== aspA (Aspartate ammonia-lyase) in Acinetobacter baumannii ==

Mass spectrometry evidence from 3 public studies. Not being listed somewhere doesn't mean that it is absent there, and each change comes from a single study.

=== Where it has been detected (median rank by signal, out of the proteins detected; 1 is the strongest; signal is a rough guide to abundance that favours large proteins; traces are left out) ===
  cultured cells	no. 350 of 1800 (3 studies, 200 to 470)

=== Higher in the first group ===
  membrane fractions of Acinetobacter baumannii AB5075 grown in LB; surA skp degP triple knockout vs wild type: quantified only in triple knockout (n=3)

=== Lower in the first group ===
  Acinetobacter baumannii ATCC 19606 cells; xanthocillin X-resistant mutants vs wild type: 2.2× (n=4)